Uncharacterized protein (PF3D7_1315500), Plasmodium falciparum [Q8IEF9]

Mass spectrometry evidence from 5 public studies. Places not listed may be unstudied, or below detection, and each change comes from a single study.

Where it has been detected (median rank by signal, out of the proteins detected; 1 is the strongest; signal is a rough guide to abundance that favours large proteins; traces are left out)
  gametocytes; no. 1000 of 4300 (1 study)
  cultured cells; no. 1900 of 3800 (2 studies, 1600 to 2300)
  asexual blood stage (Plasmodium falciparum with Homo sapiens); no. 3200 of 5900 (1 study)

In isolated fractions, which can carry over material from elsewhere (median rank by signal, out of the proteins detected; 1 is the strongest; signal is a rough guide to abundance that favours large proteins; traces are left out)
  gametocytes, 25-35% sucrose fraction; no. 160 of 1600 (1 study)

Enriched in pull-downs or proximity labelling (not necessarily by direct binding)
  streptavidin pull-downs from Plasmodium falciparum 3D7 blood-stage parasites expressing 2xFKBP-PfVAP and FRB-miniTurbo | rapalog-induced miniTurbo recruitment to PfVAP vs no rapalog | 3.3-fold (n=3)